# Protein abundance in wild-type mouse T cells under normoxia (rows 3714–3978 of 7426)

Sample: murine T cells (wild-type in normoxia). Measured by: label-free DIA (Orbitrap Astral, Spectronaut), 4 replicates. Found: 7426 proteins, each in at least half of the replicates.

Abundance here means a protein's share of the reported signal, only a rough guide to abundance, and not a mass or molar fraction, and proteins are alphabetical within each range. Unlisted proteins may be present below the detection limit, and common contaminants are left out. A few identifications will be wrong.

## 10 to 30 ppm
Iron-sulfur clusters transporter ABCB7, mitochondrial (Abcb7) [Q61102]; ATP-binding cassette sub-family F member 3 (Abcf3) [Q8K268]; ABI gene family member 3 (Abi3) [Q8BYZ1]; BRCA1-A complex subunit Abraxas 1 (Abraxas1) [Q8BPZ8]; Medium-chain acyl-CoA ligase ACSF2, mitochondrial (Acsf2) [Q8VCW8]; Zinc finger protein AEBP2 (Aebp2) [Q9Z248]; 1-acyl-sn-glycerol-3-phosphate acyltransferase delta (Agpat4) [Q8K4X7]; Adenylate kinase isoenzyme 6 (Ak6) [Q8VCP8].
A-kinase anchor protein 1, mitochondrial (Akap1) [O08715]; Ankyrin repeat domain-containing protein 11 (Ankrd11) [E9Q4F7]; Serine/threonine-protein phosphatase 6 regulatory ankyrin repeat subunit A (Ankrd28) [Q505D1]; tRNA endonuclease ANKZF1 (Ankzf1) [Q80UU1]; Anillin (Anln) [Q8K298]; Anoctamin-10 (Ano10) [Q8BH79]; Serine/threonine-protein kinase A-Raf (Araf) [P04627]; Rho guanine nucleotide exchange factor 7 (Arhgef7) [Q9ES28].
AT-rich interactive domain-containing protein 5A (Arid5a) [Q3U108]; Damage-control phosphatase ARMT1 (Armt1) [A6H630]; Arrestin domain-containing protein 1 (Arrdc1) [Q99KN1]; Aspartyl/asparaginyl beta-hydroxylase (Asph) [Q8BSY0]; Tether containing UBX domain for GLUT4 (Aspscr1) [Q8VBT9]; Cysteine protease ATG4B (Atg4b) [Q8BGE6]; Basic leucine zipper transcriptional factor ATF-like 3 (Batf3) [Q9D275]; BCLAF1 and THRAP3 family member 3 (Bclaf3) [A2AG58].
Beclin-1 (Becn1) [O88597]; Biogenesis of lysosome-related organelles complex 1 subunit 2 (Bloc1s2) [Q9CWG9]; BolA-like protein 3 (Bola3) [Q8CEI1]; Splicing factor Cactin (Cactin) [Q9CS00]; Cullin-associated NEDD8-dissociated protein 2 (Cand2) [Q6ZQ73]; Caspase recruitment domain-containing protein 11 (Card11) [Q8CIS0]; Coiled-coil domain-containing protein 22 (Ccdc22) [Q9JIG7]; Vacuolar fusion protein CCZ1 homolog (Ccz1) [Q8C1Y8].
T-cell differentiation antigen CD6 (Cd6) [Q61003]; Cell division cycle protein 27 homolog (Cdc27) [A2A6Q5]; Cell division cycle-associated protein 3 (Cdca3) [Q99M54]; Cell division cycle-associated 7-like protein (Cdca7l) [Q922M5]; Cyclin-dependent kinase 17 (Cdk17) [Q8K0D0]; Cyclin-dependent kinase 5 (Cdk5) [P49615]; CDKN2AIP N-terminal-like protein (Cdkn2aipnl) [Q9D211]; Chromodomain Y-like protein 2 (Cdyl2) [Q9D5D8].
Centromere protein C (Cenpc) [P49452]; Centrosomal protein of 170 kDa protein B (Cep170b) [Q80U49]; Centrin-3 (Cetn3) [O35648]; Cilia- and flagella-associated protein 36 (Cfap36) [Q8C6E0]; CLK4-associating serine/arginine rich protein (Clasrp) [Q8CFC7]; H(+)/Cl(-) exchange transporter 3 (Clcn3) [P51791]; CAP-Gly domain-containing linker protein 2 (Clip2) [Q9Z0H8]; Centriolin (Cntrl) [A2AL36].
Conserved oligomeric Golgi complex subunit 8 (Cog8) [Q9JJA2]; Coilin (Coil) [Q5SU73]; COMM domain-containing protein 10 (Commd10) [Q8JZY2]; Cleavage and polyadenylation specificity factor subunit 4 (Cpsf4) [Q8BQZ5]; Carnitine O-palmitoyltransferase 1, liver isoform (Cpt1a) [P97742]; CREB-regulated transcription coactivator 2 (Crtc2) [Q3U182]; Di-N-acetylchitobiase (Ctbs) [Q8R242]; Cytoplasmic FMR1-interacting protein 1 (Cyfip1) [Q7TMB8].
Ubiquitin carboxyl-terminal hydrolase CYLD (Cyld) [Q80TQ2]; Dynactin subunit 5 (Dctn5) [Q9QZB9]; Microprocessor complex subunit DGCR8 (Dgcr8) [Q9EQM6]; Endoribonuclease Dicer (Dicer1) [Q8R418]; Death-inducer obliterator 1 (Dido1) [Q8C9B9]; DnaJ homolog subfamily C member 21 (Dnajc21) [E9Q8D0]; Docking protein 1 (Dok1) [P97465]; 2-(3-amino-3-carboxypropyl)histidine synthase subunit 1 (Dph1) [Q5NCQ5].
Kinetochore-associated protein DSN1 homolog (Dsn1) [Q9CYC5]; Dual specificity tyrosine-phosphorylation-regulated kinase 1A (Dyrk1a) [Q61214]; EEF1A lysine methyltransferase 2 (Eef1akmt2) [Q9D853]; Prolyl hydroxylase EGLN3 (Egln3) [Q91UZ4]; Peroxisomal bifunctional enzyme (Ehhadh) [Q9DBM2]; Probable RNA-binding protein EIF1AD (Eif1ad) [Q3THJ3]; Eukaryotic translation initiation factor 4E-binding protein 2 (Eif4ebp2) [P70445]; EMILIN-2 (Emilin2) [Q8K482].
Echinoderm microtubule-associated protein-like 3 (Eml3) [Q8VC03]; Ectonucleoside triphosphate diphosphohydrolase 5 (Entpd5) [Q9WUZ9]; General transcription and DNA repair factor IIH helicase subunit XPD (Ercc2) [O08811]; Transcription factor ETV6 (Etv6) [P97360]; Protein EURL homolog (Eurl) [Q9D7G4]; Protein FAM3C (Fam3c) [Q91VU0]; F-box only protein 22 (Fbxo22) [Q78JE5]; F-box only protein 4 (Fbxo4) [Q8CHQ0].
FHF complex subunit HOOK interacting protein 2A (Fhip2a) [Q8CDM8]; FAD synthase (Flad1) [Q8R123]; Focadhesin (Focad) [A2AKG8]; N-acetylgalactosamine-6-sulfatase (Galns) [Q571E4]; Polypeptide N-acetylgalactosaminyltransferase 3 (Galnt3) [P70419]; Glutaryl-CoA dehydrogenase, mitochondrial (Gcdh) [Q60759]; Glycerol kinase (Gk) [Q64516]; mRNA export factor GLE1 (Gle1) [Q8R322].
Glucocorticoid modulatory element-binding protein 2 (Gmeb2) [P58929]; Guanine nucleotide-binding protein G(I)/G(S)/G(O) subunit gamma-12 (Gng12) [Q9DAS9]; Golgin subfamily A member 3 (Golga3) [P55937]; Golgi-associated PDZ and coiled-coil motif-containing protein (Gopc) [Q8BH60]; G patch domain-containing protein 4 (Gpatch4) [Q3TFK5]; G patch domain-containing protein 8 (Gpatch8) [A2A6A1]; GPN-loop GTPase 1 (Gpn1) [Q8VCE2]; Transcription initiation factor IIA subunit 2 (Gtf2a2) [Q80ZM7].
G2 and S phase-expressed protein 1 (Gtse1) [Q8R080]; Translation factor Guf1, mitochondrial (Guf1) [Q8C3X4]; Very-long-chain (3R)-3-hydroxyacyl-CoA dehydratase 2 (Hacd2) [Q9D3B1]; HAUS augmin-like complex subunit 4 (Haus4) [Q8BFT2]; Histone deacetylase 5 (Hdac5) [Q9Z2V6]; Protein deacetylase HDAC6 (Hdac6) [Q9Z2V5]; HEAT repeat-containing protein 6 (Heatr6) [Q6P1G0]; Probable helicase with zinc finger domain (Helz) [Q6DFV5].
3-hydroxyisobutyryl-CoA hydrolase, mitochondrial (Hibch) [Q8QZS1]; Holliday junction recognition protein (Hjurp) [Q6PG16]; High mobility group protein 20A (Hmg20a) [Q9DC33]; Hyccin (Hycc1) [Q6P9N1]; Iron-sulfur cluster assembly enzyme ISCU (Iscu) [Q9D7P6]; Protein jagunal homolog 1 (Jagn1) [Q5XKN4]; Tyrosine-protein kinase JAK3 (Jak3) [Q62137]; Uncharacterized protein KIAA2013 (Kiaa2013) [Q91X21].
Kinesin-like protein KIF21B (Kif21b) [Q9QXL1]; LIM domain-binding protein 1 (Ldb1) [P70662]; Lipase maturation factor 1 (Lmf1) [Q3U3R4]; Lon protease homolog 2, peroxisomal (Lonp2) [Q9DBN5]; Lysophosphatidylcholine acyltransferase 1 (Lpcat1) [Q3TFD2]; Leucine-rich repeat-containing protein 57 (Lrrc57) [Q9D1G5]; Leucine zipper protein 1 (Luzp1) [Q8R4U7]; C-Jun-amino-terminal kinase-interacting protein 3 (Mapk8ip3) [Q9ESN9].
Myristoylated alanine-rich C-kinase substrate (Marcks) [P26645]; Microtubule-associated serine/threonine-protein kinase 3 (Mast3) [Q3U214]; Myc-associated zinc finger protein (Maz) [P56671]; Germinal-center associated nuclear protein (Mcm3ap) [Q9WUU9]; Mediator of RNA polymerase II transcription subunit 17 (Med17) [Q8VCD5]; Mediator of RNA polymerase II transcription subunit 20 (Med20) [Q9R0X0]; Mediator of RNA polymerase II transcription subunit 24 (Med24) [Q99K74]; Mediator of RNA polymerase II transcription subunit 25 (Med25) [Q8VCB2].
Myocyte-specific enhancer factor 2D (Mef2d) [Q63943]; Alpha-1,6-mannosyl-glycoprotein 2-beta-N-acetylglucosaminyltransferase (Mgat2) [Q921V5]; Ubiquitin carboxyl-terminal hydrolase MINDY-3 (Mindy3) [Q9CV28]; Multiple myeloma tumor-associated protein 2 homolog (Mmtag2) [Q99LX5]; Protein MON2 homolog (Mon2) [Q80TL7]; Mortality factor 4-like protein 2 (Morf4l2) [Q9R0Q4]; MORF4 family-associated protein 1 (Mrfap1) [Q9CQL7]; Large ribosomal subunit protein uL10m (Mrpl10) [Q3TBW2].
Large ribosomal subunit protein uL16m (Mrpl16) [Q99N93]; Large ribosomal subunit protein uL3m (Mrpl3) [Q99N95]; Large ribosomal subunit protein bL33m (Mrpl33) [Q9CQP0]; Large ribosomal subunit protein mL40 (Mrpl40) [Q9Z2Q5]; Large ribosomal subunit protein mL44 (Mrpl44) [Q9CY73]; Large ribosomal subunit protein mL62 (Mrpl58) [Q8R035]; Small ribosomal subunit protein uS14m (Mrps14) [Q9CR88]; Metallothionein-3 (Mt3) [P28184].
Myotubularin-related protein 9 (Mtmr9) [Q9Z2D0]; Serine/threonine-protein kinase mTOR (Mtor) [Q9JLN9]; NEDD4-binding protein 1 (N4bp1) [Q6A037]; Nuclear receptor coactivator 3 (Ncoa3) [O09000]; NADH dehydrogenase [ubiquinone] 1 beta subcomplex subunit 1 (Ndufb1) [P0DN34]; Nuclear factor of activated T-cells, cytoplasmic 3 (Nfatc3) [P97305]; NHL repeat-containing protein 2 (Nhlrc2) [Q8BZW8]; NF-kappa-B-repressing factor (Nkrf) [Q8BY02].
Nuclear speckle splicing regulatory protein 1 (Nsrp1) [Q5NCR9]; Cytosolic 5'-nucleotidase 3A (Nt5c3a) [Q9D020]; Nucleoredoxin (Nxn) [P97346]; Oxysterol-binding protein-related protein 11 (Osbpl11) [Q8CI95]; Oxysterol-binding protein-related protein 9 (Osbpl9) [A2A8Z1]; Polyadenylate-binding protein-interacting protein 2 (Paip2) [Q9D6V8]; Protein mono-ADP-ribosyltransferase PARP3 (Parp3) [Q3ULW8]; PAX3- and PAX7-binding protein 1 (Paxbp1) [P58501].
Prenylcysteine oxidase 1 (Pcyox1) [Q9CQF9]; Prenylcysteine oxidase 1-like (Pcyox1l) [Q8C7K6]; Programmed cell death protein 2 (Pdcd2) [P46718]; [Pyruvate dehydrogenase [acetyl-transferring]]-phosphatase 2, mitochondrial (Pdp2) [Q504M2]; Geranylgeranyl transferase type-1 subunit beta (Pggt1b) [Q8BUY9]; Pyroglutamyl-peptidase 1 (Pgpep1) [Q9ESW8]; Polyhomeotic-like protein 2 (Phc2) [Q9QWH1]; PHD finger protein 20-like protein 1 (Phf20l1) [Q8CCJ9].
PIN2/TERF1-interacting telomerase inhibitor 1 (Pinx1) [Q9CZX5]; Cytoplasmic phosphatidylinositol transfer protein 1 (Pitpnc1) [Q8K4R4]; Multifunctional procollagen lysine hydroxylase and glycosyltransferase LH3 (Plod3) [Q9R0E1]; Pyridoxine-5'-phosphate oxidase (Pnpo) [Q91XF0]; DNA polymerase beta (Polb) [Q8K409]; DNA-directed RNA polymerases I and III subunit RPAC2 (Polr1d) [P97304]; DNA-directed RNA polymerase I subunit RPA49 (Polr1e) [Q8K202]; DNA-directed RNA polymerase III subunit RPC3 (Polr3c) [Q9D483].
DNA-directed RNA polymerase III subunit RPC6 (Polr3f) [Q921X6]; Ribonuclease P protein subunit p29 (Pop4) [Q9CR08]; POU domain, class 2, transcription factor 1 (Pou2f1) [P25425]; Serine/threonine-protein phosphatase 2A 55 kDa regulatory subunit B delta isoform (Ppp2r2d) [Q925E7]; Pre-mRNA-splicing factor 18 (Prpf18) [Q8BM39]; Peroxiredoxin-like 2A (Prxl2a) [Q9CYH2]; UPF0488 protein C8orf33 homolog (Q3U6N9); UPF0729 protein C18orf32 homolog (Q91WE4).
Queuine tRNA-ribosyltransferase accessory subunit 2 (Qtrt2) [B8ZXI1]; E3 ubiquitin-protein ligase RAD18 (Rad18) [Q9QXK2]; Ran-binding protein 10 (Ranbp10) [Q6VN19]; Ras GTPase-activating protein 3 (Rasa3) [Q60790]; Ras association domain-containing protein 1 (Rassf1) [Q99MK9]; Retinoblastoma-like protein 1 (Rbl1) [Q64701]; RNA-binding protein 33 (Rbm33) [Q9CXK9]; Regulator of G-protein signaling 14 (Rgs14) [P97492].
E3 ubiquitin-protein ligase RNF31 (Rnf31) [Q924T7]; Reactive oxygen species modulator 1 (Romo1) [P60603]; Retinitis pigmentosa 9 protein homolog (rp9) [P97762]; Regulation of nuclear pre-mRNA domain-containing protein 2 (Rprd2) [Q6NXI6]; Regulatory-associated protein of mTOR (Rptor) [Q8K4Q0]; Pseudouridylate synthase RPUSD2 (Rpusd2) [Q149F1]; Probable ribosome biogenesis protein RLP24 (Rsl24d1) [Q99L28]; Replication termination factor 2 (Rtf2) [Q99K95].
Sterile alpha motif domain-containing protein 9-like (Samd9l) [Q69Z37]; Protein strawberry notch homolog 2 (Sbno2) [Q7TNB8]; Sec1 family domain-containing protein 2 (Scfd2) [Q8BTY8]; Succinate dehydrogenase cytochrome b560 subunit, mitochondrial (Sdhc) [Q9CZB0]; Succinate dehydrogenase [ubiquinone] cytochrome b small subunit, mitochondrial (Sdhd) [Q9CXV1]; Protein transport protein Sec24A (Sec24a) [Q3U2P1]; Sentrin-specific protease 1 (Senp1) [P59110]; Sentrin-specific protease 7 (Senp7) [Q8BUH8].
Serine hydrolase-like protein (Serhl) [Q9EPB5]; SHC-transforming protein 1 (Shc1) [P98083]; SID1 transmembrane family member 2 (Sidt2) [Q8CIF6]; SLAIN motif-containing protein 1 (Slain1) [Q68FF7]; Adenosine 3'-phospho 5'-phosphosulfate transporter 1 (Slc35b2) [Q91ZN5]; Telomerase-binding protein EST1A (Smg6) [P61406]; Sorting nexin-18 (Snx18) [Q91ZR2]; Single-stranded DNA-binding protein, mitochondrial (Ssbp1) [Q9CYR0].
STAM-binding protein (Stambp) [Q9CQ26]; Stromal interaction molecule 2 (Stim2) [P83093]; Synaptogyrin-2 (Syngr2) [O55101]; Synergin gamma (Synrg) [Q5SV85]; Transcription initiation factor TFIID subunit 12 (Taf12) [Q8VE65]; Protein TALPID3 (Talpid3) [E9PV87]; Tax1-binding protein 1 homolog (Tax1bp1) [Q3UKC1]; TBC1 domain family member 10B (Tbc1d10b) [Q8BHL3].
TBC1 domain family member 17 (Tbc1d17) [Q8BYH7]; Serine/threonine-protein kinase TBK1 (Tbk1) [Q9WUN2]; Transforming growth factor beta-1 proprotein (Tgfb1) [P04202]; THAP domain-containing protein 11 (Thap11) [Q9JJD0]; Mitochondrial import inner membrane translocase subunit Tim17-B (Timm17b) [Q9Z0V7]; Torsin-1A (Tor1a) [Q9ER39]; EKC/KEOPS complex subunit Tprkb (Tprkb) [Q8QZZ7]; Translocating chain-associated membrane protein 1 (Tram1) [Q91V04].
Trafficking protein particle complex subunit 13 (Trappc13) [Q3TIR1]; TP53-regulated inhibitor of apoptosis 1 (Triap1) [Q9D8Z2]; Tripartite motif-containing protein 16 (Trim16) [Q99PP9]; Activating signal cointegrator 1 (Trip4) [Q9QXN3]; tRNA methyltransferase 10 homolog C (Trmt10c) [Q3UFY8]; Tetraspanin-13 (Tspan13) [Q9D8C2]; Translocator protein (Tspo) [P50637]; Tetratricopeptide repeat protein 33 (Ttc33) [Q9D6K7].
Alpha-tocopherol transfer protein-like (Ttpal) [Q9D3D0]; Gamma-tubulin complex component 3 (Tubgcp3) [P58854]; Ubiquitin-conjugating enzyme E2 G2 (Ube2g2) [P60605]; Ubiquitin-conjugating enzyme E2 R2 (Ube2r2) [Q6ZWZ2]; Ubiquitin-protein ligase E3C (Ube3c) [Q80U95]; Upstream stimulatory factor 2 (Usf2) [Q64705]; Ubiquitin carboxyl-terminal hydrolase 19 (Usp19) [Q3UJD6]; Ubiquitin carboxyl-terminal hydrolase 34 (Usp34) [Q6ZQ93].
Ubiquitin carboxyl-terminal hydrolase 36 (Usp36) [B1AQJ2]; rRNA-processing protein UTP23 homolog (Utp23) [Q9CX11]; Vinculin (Vcl) [Q64727]; Vacuole membrane protein 1 (Vmp1) [Q99KU0]; V-type immunoglobulin domain-containing suppressor of T-cell activation (Vsir) [Q9D659]; WW domain-binding protein 4 (Wbp4) [Q61048]; WD repeat-containing protein 37 (Wdr37) [Q8CBE3]; WD repeat-containing protein 89 (Wdr89) [Q9D0R9].
WD repeat domain phosphoinositide-interacting protein 2 (Wipi2) [Q80W47]; Exportin-6 (Xpo6) [Q924Z6]; Protein YIPF3 (Yipf3) [Q3UDR8]; Palmitoyltransferase ZDHHC20 (Zdhhc20) [Q5Y5T1]; mRNA decay activator protein ZFP36L1 (Zfp36l1) [P23950]; mRNA decay activator protein ZFP36L2 (Zfp36l2) [P23949]; Zinc finger protein-like 1 (Zfpl1) [Q9DB43]; Zinc finger MYM-type protein 2 (Zmym2) [Q9CU65].
Zinc finger protein 22 (Znf22) [Q9ERU3].